Homo sapiens ARHGEF4 (Rho guanine nucleotide exchange factor 4) [Q9NR80]

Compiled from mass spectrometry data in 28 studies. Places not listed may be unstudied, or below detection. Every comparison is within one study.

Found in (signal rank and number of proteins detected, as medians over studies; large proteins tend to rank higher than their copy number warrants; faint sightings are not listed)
- stem cell-derived islets; #2000 of 4700 (1 study)
- skeletal muscle; #2200 of 5100 (1 study)
- occipital cortex; #2200 of 3800 (1 study)
- dentate gyrus; #2700 of 4900 (1 study)
- parietal cortex; #2400 of 3700 (1 study)
- frontal cortex; #2500 of 3700 (3 studies, 840 to 3500)
- skin organoid epidermis; #3900 of 7100 (1 study)
- LM2 cells; #4000 of 7400 (1 study)
- hippocampus; #3200 of 4800 (1 study)
- prefrontal cortex; #4400 of 8500 (1 study)
- 1321N1 cells; #5100 of 11000 (1 study)
- white matter; #4200 of 6900 (1 study)
- organotypic epidermis; #4200 of 6700 (1 study)
- HCT116 cells; #4400 of 7400 (2 studies, 4300 to 4600)
- DKFZ-BT66 cells; #3900 of 5700 (1 study)
- 2-cell embryo; #4100 of 6100 (1 study)
- HaCaT cells; #5000 of 8400 (1 study)
- NCI-H1568 cells; #4600 of 7200 (1 study)
- Huh7 cells; #6000 of 11000 (1 study)

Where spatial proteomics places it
- cytosol, including cytoskeleton; HCC827 cells

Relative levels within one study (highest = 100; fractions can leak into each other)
- HCC70 cells 100, HCC1954 cells 91, HCC1937 cells 80, SK-BR-3 cells 75, down to BT-549 cells 39
- SUM149PT cells 100, MDA-MB-157 cells 58, HCC1143 cells 57, BT-20 cells 43, down to T47D cells 26

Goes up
- squamous cell carcinoma vs adenocarcinoma [early-stage non-small cell lung cancer tumours]: 2.8× (n=32)

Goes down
- CB039 (24 h) vs DMSO [human HCT-116 colon cancer cells]: quantified only in DMSO (n=4)
- day 7 of neuronal induction vs undifferentiated iPSCs [human iPSC-derived cells carrying doxycycline-inducible NGN2, cultured feeder-free]: quantified only in iPSC (n=3)
- day 14 of neuronal induction vs undifferentiated iPSCs [human iPSC-derived cells carrying doxycycline-inducible NGN2, cultured feeder-free]: quantified only in iPSC (n=3)
- iPSC 201B7 vs parental dermal fibroblasts [human induced pluripotent stem cells 201B7 vs human dermal fibroblasts HDF1388 in culture]: quantified only in Fibroblasts (n=3)
- day 3 of neuronal differentiation vs undifferentiated iPSCs [human KOLF2.1J iPSCs differentiated into neurons in culture]: 1.7× (n=5)
- day 7 of neuronal differentiation vs undifferentiated iPSCs [human KOLF2.1J iPSCs differentiated into neurons in culture]: 5.8× (n=5)
- day 14 of neuronal differentiation vs undifferentiated iPSCs [human KOLF2.1J iPSCs differentiated into neurons in culture]: 5.5× (n=5)
- day 21 of neuronal differentiation vs undifferentiated iPSCs [human KOLF2.1J iPSCs differentiated into neurons in culture]: 4× (n=5)
- day 28 of neuronal differentiation vs undifferentiated iPSCs [human KOLF2.1J iPSCs differentiated into neurons in culture]: 2.3× (n=5)
- HSV-1 (MOI 0.1, 5 days) vs mock infection [human iPSC-derived (KOLF2.1J) neurons differentiated for 21 days]: 2× (n=3)
- day 11 of differentiation vs day 0 iPSCs [human Ff-I01 iPSCs differentiated into hepatocyte-like cells in 2D culture]: 4.5× (n=3)
- day 13 of differentiation vs day 0 iPSCs [human Ff-I01 iPSCs differentiated into hepatocyte-like cells in 2D culture]: 5.8× (n=3)
- day 21 of differentiation vs day 0 iPSCs [human Ff-I01 iPSCs differentiated into hepatocyte-like cells in 2D culture]: 6.3× (n=3)

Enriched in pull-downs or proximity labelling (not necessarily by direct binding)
- PLK1-3HA pull-down vs control pull-down [anti-HA pull-downs from human cultured cells arrested in mitosis with nocodazole and treated with BI-2536]: quantified only in PLK1-3HA (n=6)